# Ubiquitin receptor RAD23 (Os08g0430200) in Oryza sativa [A3BTC8]

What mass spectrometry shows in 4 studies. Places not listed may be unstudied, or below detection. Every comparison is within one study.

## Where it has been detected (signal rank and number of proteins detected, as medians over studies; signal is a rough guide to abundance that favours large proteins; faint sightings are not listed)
* shoot (Oryza sativa with Rhizoctonia solani)  no. 2500 of 4300 (1 study)
* shoot  no. 2600 of 4300 (1 study)
* seed  no. 3000 of 6000 (1 study)
* leaf  no. 3500 of 7700 (2 studies, 3400 to 3600)
* seedling  no. 2900 of 4200 (1 study)